## Thioredoxin reductase 1, cytoplasmic (Txnrd1) in Mus musculus (entries 1 to 254 of 509)

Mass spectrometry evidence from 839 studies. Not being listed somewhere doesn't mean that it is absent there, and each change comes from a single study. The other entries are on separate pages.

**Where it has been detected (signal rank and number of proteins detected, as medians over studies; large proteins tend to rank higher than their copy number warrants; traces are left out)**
- lung fibroblasts: #140 of 7100 (1 study)
- reprogrammed hepatocytes: #120 of 3800 (1 study)
- cortical astrocytes: #200 of 3900 (2 studies, 150 to 240)
- germinal vesicle oocytes: #210 of 3800 (2 studies, 150 to 270)
- bEnd.3 cells: #250 of 5300 (2 studies, 170 to 330)
- cortical cultures (Mus musculus with Human alphaherpesvirus 1): #240 of 4100 (1 study)
- retinal progenitor cells: #260 of 4700 (1 study)
- MH22a cells: #320 of 6300 (1 study)
- neuroblastoma tumor: #370 of 8200 (2 studies, 360 to 380)
- embryonic cerebral cortex: #340 of 6200 (2 studies, 270 to 410)
- MII oocytes: #310 of 5200 (3 studies, 160 to 430)
- TtT/GF cells: #190 of 2000 (1 study)
- B16-F10 cells: #410 of 7400 (1 study)
- C2C12 cells: #380 of 6100 (2 studies)
- brain interstitial fluid: #110 of 510 (1 study)
- 2-cell embryo: #210 of 1800 (2 studies, 170 to 250)
- embryo: #360 of 5400 (2 studies, 250 to 480)
- tenocytes: #390 of 6200 (1 study)
- 8-cell embryo: #220 of 1900 (4 studies, 180 to 460)
- 4-cell embryo: #220 of 1700 (4 studies, 170 to 410)
- rectus femoris muscle: #270 of 2700 (1 study)
- 1-cell embryo: #230 of 2000 (2 studies, 210 to 250)
- somites: #450 of 7500 (1 study)
- late 2-cell embryo: #380 of 5200 (2 studies, 330 to 430)
- posterior presomitic mesoderm: #450 of 7400 (1 study)
- anterior presomitic mesoderm: #460 of 7500 (1 study)
- late 1-cell embryo: #390 of 5200 (2 studies, 330 to 450)
- preosteoclasts: #410 of 5600 (1 study)
- cortico-hippocampal neurons: #340 of 3800 (1 study)
- cortical neurons (Mus musculus with West Nile virus): #390 of 4800 (1 study)
- head: #440 of 5800 (1 study)
- cultured microglia: #480 of 7000 (1 study)
- IMG microglial cells: #520 of 7700 (2 studies, 490 to 550)
- jejunum: #400 of 4500 (4 studies, 160 to 740)
- intestine: #470 of 6000 (4 studies, 83 to 2200)
- morula: #300 of 2400 (4 studies, 270 to 540)
- B16 cells: #470 of 5600 (1 study)
- colon (Mus musculus with Citrobacter rodentium): #430 of 4700 (1 study)
- primary myoblasts: #450 of 5000 (2 studies, 220 to 680)
- neural progenitor cells: #440 of 4600 (2 studies, 330 to 540)
- immortalized macrophages: #380 of 3400 (2 studies, 300 to 450)
- NSC-34 cells: #520 of 6300 (1 study)
- LLC cells: #490 of 5500 (1 study)
- neocortex: #480 of 5100 (1 study)
- pericytes: #480 of 5000 (1 study)
- metaphase II oocytes: #280 of 1600 (1 study)
- cancer-associated fibroblasts: #510 of 5500 (1 study)
- feces (microbial community with Mus musculus): #190 of 750 (1 study)
- MPC3 cells: #360 of 2500 (1 study)
- neural stem cells: #420 of 3600 (4 studies, 320 to 490)
- pancreatic islets: #550 of 5700 (6 studies, 450 to 640)
- peripheral nerve: #390 of 2900 (1 study)
- bronchoalveolar lavage fluid: #320 of 1900 (2 studies, 230 to 400)
- cecum: #470 of 4200 (1 study)
- proximal colon: #570 of 5900 (1 study)
- BV-2 cells: #580 of 6000 (5 studies, 550 to 770)
- spinal cord neural stem cells: #560 of 5400 (1 study)
- gastruloids: #550 of 5000 (1 study)
- lung adenocarcinoma cells: #580 of 5500 (1 study)
- spinal cord stem cell cultures: #540 of 4900 (1 study)
- mini-oocytes: #600 of 6000 (1 study)
- CLU177 cells: #500 of 4100 (1 study)
- Pfa1 cells: #500 of 4100 (1 study)
- BMA3.1A7 cells: #600 of 5500 (1 study)
- distal colon: #620 of 6000 (1 study)
- full-grown oocytes: #460 of 3200 (2 studies, 250 to 670)
- iKras PDAC cells: #590 of 5100 (1 study)
- lung tumor: #600 of 5000 (2 studies, 440 to 750)
- bone marrow-derived macrophages: #500 of 3600 (13 studies, middle half 390 to 610)
- liver sinusoidal endothelial cells: #680 of 6500 (1 study)
- cecal contents (microbial community with Mus musculus): #360 of 1800 (1 study)
- mIMCD-3 cells: #610 of 5100 (2 studies, 540 to 670)
- activated B cells: #770 of 7800 (2 studies, 730 to 820)
- cortical cultures: #450 of 2700 (2 studies, 250 to 660)
- alveolar macrophages: #560 of 4000 (1 study)
- blood progenitor cells: #810 of 8300 (1 study)
- gonadal white adipocytes: #780 of 7600 (1 study)
- J774A.1 cells: #690 of 5900 (1 study)
- Th2 cells: #760 of 7200 (2 studies, 620 to 910)
- embryonic stem cells: #640 of 4900 (26 studies, middle half 520 to 1100)
- ileum: #550 of 3600 (2 studies, 500 to 600)
- AML12 cells: #580 of 4100 (3 studies, 550 to 760)
- thymus: #810 of 7800 (3 studies, 750 to 940)
- LM3 cells: #700 of 5800 (1 study)
- extensor digitorum longus muscle: #530 of 3400 (2 studies, 530 to 540)
- C2C12 myoblasts: #380 of 1700 (1 study)
- cytotoxic T cells: #760 of 6600 (5 studies, 400 to 1100)
- skin fibroblasts: #690 of 5400 (1 study)
- quadriceps muscle: #530 of 3100 (3 studies, 390 to 820)
- spermatogonia: #730 of 5900 (2 studies, 710 to 740)
- Th17 cells: #640 of 4600 (2 studies, 610 to 670)
- embryonic fibroblasts: #660 of 4800 (26 studies, middle half 570 to 770)
- visceral adipose tissue: #760 of 6300 (2 studies, 380 to 1100)
- NCU10K cells: #580 of 3600 (1 study)
- small cell lung cancer cells: #740 of 5700 (1 study)
- colonic mucus: #380 of 1500 (1 study)
- rod photoreceptors: #320 of 1100 (1 study)
- ML-1 cells: #820 of 7000 (1 study)
- pancreatic beta cells: #510 of 2700 (2 studies, 510 to 520)
- type II pneumocytes: #400 of 1600 (1 study)
- fibroblasts: #790 of 6400 (2 studies, 570 to 1000)
- muscle: #590 of 3500 (2 studies, 430 to 740)
- bone marrow-derived macrophages (Mus musculus with Mycobacterium avium): #460 of 2100 (1 study)
- ovary: #840 of 6900 (2 studies, 660 to 1000)
- Ba/F3 cells: #710 of 4900 (3 studies, 670 to 790)
- N9 microglia: #810 of 6300 (1 study)
- podocytes: #760 of 5500 (2 studies, 310 to 1200)
- colon: #600 of 3300 (12 studies, middle half 540 to 680)
- nucleus pulposus: #680 of 4300 (1 study)
- oocytes and preimplantation embryos: #540 of 2600 (1 study)
- RAW264.7 cells: #740 of 4900 (5 studies, 600 to 1700)
- subcutaneous adipose tissue: #840 of 6200 (2 studies, 490 to 1200)
- kidney (Mus musculus with Mouse kidney parvovirus): #490 of 2100 (1 study)
- adipose tissue: #880 of 6500 (1 study)
- triceps brachii muscle: #490 of 2000 (1 study)
- intestinal epithelial cells: #940 of 7300 (1 study)
- activated T cells: #520 of 2300 (1 study)
- glomeruli: #1100 of 9700 (1 study)
- splenic red pulp macrophages: #880 of 6400 (1 study)
- back skin dermis: #480 of 1900 (1 study)
- T-cell blasts: #720 of 4100 (1 study)
- fetal liver HSPCs: #700 of 3800 (1 study)
- embryo head: #970 of 7400 (1 study)
- right atrium: #840 of 5500 (2 studies, 840 to 850)
- CD8+ T cells: #920 of 6500 (15 studies, middle half 590 to 1100)
- left atrium: #830 of 5300 (2 studies, 830 to 840)
- NIH-3T3 cells: #750 of 4300 (9 studies, middle half 640 to 870)
- MutuDC cells: #930 of 6400 (1 study)
- midbrain: #820 of 5100 (1 study)
- natural killer cells: #780 of 4600 (2 studies, 520 to 1000)
- cardiomyocytes: #860 of 5500 (3 studies, 790 to 1700)
- dorsal root ganglion: #1000 of 7900 (3 studies, 1000 to 1200)
- muscle stem cells: #880 of 5900 (2 studies, 380 to 1400)
- leukemia stem cells: #900 of 6100 (2 studies, 750 to 1100)
- liver: #780 of 4500 (94 studies, middle half 620 to 940)
- tail tendon: #560 of 2300 (1 study)
- granulosa cells: #660 of 3200 (1 study)
- spleen T cells: #670 of 3300 (1 study)
- thoracic aorta: #1000 of 7900 (1 study)
- liver endothelial cells: #750 of 4100 (1 study)
- mast cells: #950 of 6600 (1 study)
- gastrocnemius muscle: #610 of 2700 (7 studies, 300 to 1000)
- diaphragm: #930 of 6100 (1 study)
- skeletal muscle: #680 of 3200 (16 studies, middle half 490 to 980)
- soleus muscle: #700 of 3500 (8 studies, middle half 570 to 800)
- Neuro-2a cells: #860 of 5200 (4 studies, 290 to 1200)
- spinal cord macrophages: #1100 of 8400 (1 study)
- γδT17 cells: #930 of 6100 (1 study)
- kidney: #830 of 4800 (28 studies, middle half 630 to 970)
- intestinal organoids: #810 of 4600 (3 studies, 740 to 1000)
- calvarial osteoblasts: #840 of 4800 (1 study)
- kidney tubules: #950 of 6100 (2 studies, 920 to 970)
- osteoclasts: #710 of 3400 (1 study)
- lung neutrophils: #770 of 4000 (2 studies, 730 to 820)
- KPK cells: #740 of 3700 (1 study)
- pancreatic epithelial cells: #900 of 5400 (1 study)
- cardiac outflow tract: #970 of 6200 (1 study)
- blastocyst: #790 of 4200 (5 studies, 540 to 1200)
- inhibitory forebrain neurons: #760 of 3800 (1 study)
- MEF cells: #900 of 5100 (1 study)
- spleen: #1000 of 6300 (12 studies, middle half 930 to 1200)
- Hepa 1-6 cells: #980 of 6100 (2 studies, 600 to 1400)
- preMegE bone marrow progenitors: #820 of 4200 (1 study)
- primary hepatocytes: #890 of 4900 (2 studies, 730 to 1100)
- alveolar type 2 cells: #780 of 3700 (1 study)
- small intestine: #920 of 5200 (3 studies, 220 to 1200)
- colon crypt stem cells: #520 of 1600 (1 study)
- lung tumor-derived cells: #560 of 1800 (1 study)
- cortical projection neurons: #500 of 1400 (1 study)
- oocytes: #590 of 2000 (7 studies, 240 to 1300)
- Paneth cells (Mus musculus with Salmonella enterica): #900 of 4600 (1 study)
- sciatic nerve: #990 of 5500 (6 studies, 380 to 1100)
- right ventricle: #940 of 4900 (3 studies, 910 to 1500)
- blood myeloid cells: #1000 of 6000 (1 study)
- small intestine epithelium: #870 of 4200 (2 studies, 770 to 980)
- bone marrow neutrophils: #860 of 4000 (3 studies, 480 to 930)
- hippocampal neurons: #1200 of 7300 (2 studies, 460 to 1900)
- large intestine: #1200 of 7300 (1 study)
- cochlea: #490 of 1300 (1 study)
- ear dermis: #610 of 2000 (1 study)
- Paneth cells: #930 of 4600 (1 study)
- bone marrow-derived dendritic cells (Mus musculus with Murine coronavirus): #690 of 2600 (1 study)
- T cells: #980 of 5100 (4 studies, 610 to 1200)
- immortalized bone marrow-derived macrophages: #920 of 4400 (5 studies, 500 to 1300)
- hippocampal slice culture: #590 of 1800 (1 study)
- MIN6 cells: #1100 of 5600 (2 studies, 700 to 1400)
- Pfa1 embryonic fibroblasts: #620 of 1900 (1 study)
- heart infarct border zone: #760 of 2900 (1 study)
- urine: #510 of 1300 (2 studies, 340 to 680)
- preCFU-E bone marrow progenitors: #940 of 4400 (1 study)
- suprachiasmatic nucleus: #550 of 1500 (1 study)
- hepatoma cells: #1300 of 8600 (1 study)
- bone marrow-derived dendritic cells: #780 of 2900 (2 studies, 630 to 940)
- RAW264.7 cells (Mus musculus with Streptococcus suis): #770 of 2800 (1 study)
- cortical thymic epithelial cells: #790 of 2900 (1 study)
- kidney cortex: #610 of 1700 (2 studies, 520 to 700)
- submandibular gland: #920 of 3900 (1 study)
- brown adipose tissue: #920 of 3800 (12 studies, middle half 840 to 1100)
- naive CD8+ T cells: #1000 of 4700 (2 studies, 900 to 1100)
- lineage-negative bone marrow cells: #950 of 4000 (1 study)
- lens fiber cells: #720 of 2300 (1 study)
- activated splenocytes: #1100 of 5000 (1 study)
- Hoxb8 progenitor cells: #1000 of 4800 (1 study)
- colon absorptive progenitor cells: #620 of 1600 (1 study)
- lymph node T cells: #1300 of 7000 (1 study)
- sperm: #990 of 4200 (3 studies, 970 to 1100)
- thalamus: #1100 of 5200 (2 studies, 970 to 1200)
- gonadal adipose tissue: #1200 of 6400 (1 study)
- E0771 cells: #1200 of 6000 (1 study)
- neural retina: #1200 of 6200 (2 studies, 1100 to 1300)
- CD4+ T cells: #1200 of 6100 (9 studies, middle half 950 to 1300)
- cultured hippocampal neurons: #1000 of 4400 (1 study)
- lens: #870 of 3100 (2 studies, 780 to 960)
- cortical neurons: #1100 of 5200 (8 studies, middle half 530 to 1500)
- lymph node fibroblastic reticular cells: #830 of 2800 (1 study)
- macrophages: #1200 of 5500 (2 studies, 550 to 1800)
- blood plasma: #780 of 2400 (1 study)
- pancreas: #1100 of 4800 (4 studies, 560 to 1200)
- kidney glomerulus: #1500 of 8800 (1 study)
- CT26 cells: #740 of 2100 (1 study)
- peritoneal macrophages: #1300 of 6800 (1 study)
- ventral tegmental area: #920 of 3200 (1 study)
- Hoxb8-derived macrophages: #1200 of 5100 (2 studies, 930 to 1400)
- saliva: #850 of 2700 (1 study)
- hepatocellular carcinoma tumor: #540 of 1100 (1 study)
- muscle satellite cells: #850 of 2700 (1 study)
- pre-B cells: #900 of 3000 (2 studies, 530 to 1300)
- pluripotent stem cells: #1400 of 7000 (1 study)
- kidney abscess (Mus musculus with Staphylococcus aureus): #760 of 2100 (1 study)
- olfactory bulb: #1000 of 3600 (3 studies, 660 to 2800)
- prefrontal cortex: #1300 of 5600 (4 studies, 900 to 1900)
- kidney medullary cells: #1100 of 4200 (1 study)
- lung: #1200 of 5000 (21 studies, middle half 710 to 1500)
- muscle-tendon junction: #990 of 3400 (1 study)
- hepatocytes: #1100 of 3900 (5 studies, 480 to 2300)
- forebrain: #1200 of 4700 (2 studies, 940 to 1400)
- hypothalamus: #1100 of 3900 (9 studies, middle half 980 to 1400)
- synovial fluid: #750 of 2000 (1 study)
- cerebellum: #1200 of 4500 (10 studies, middle half 990 to 1400)
- GT1-7 cells: #1000 of 3700 (1 study)
- striatum: #1300 of 5400 (8 studies, middle half 950 to 1300)
- colon epithelial cells: #1200 of 4700 (5 studies, 420 to 1900)
- mammary tumor cells: #910 of 2800 (2 studies, 320 to 1500)
- epididymal white adipose tissue: #1200 of 4800 (5 studies, 520 to 1400)
- glomerulus: #1100 of 4200 (5 studies, 670 to 2300)
- dentate gyrus granule cell layer: #1100 of 3700 (1 study)
- flexor digitorum brevis muscle: #710 of 1700 (1 study)
- heart left ventricle: #1000 of 3500 (6 studies, 690 to 1400)
- CGR8 cells: #1400 of 6000 (1 study)
- subcutaneous white adipose tissue: #1400 of 6100 (3 studies, 550 to 1600)
- bone marrow monocytes: #1100 of 4100 (1 study)
- B cells: #1400 of 6000 (3 studies, 1300 to 1600)
- stomach: #1600 of 7700 (3 studies, 690 to 1800)
- spleen B cells: #1400 of 5900 (2 studies, 1200 to 1500)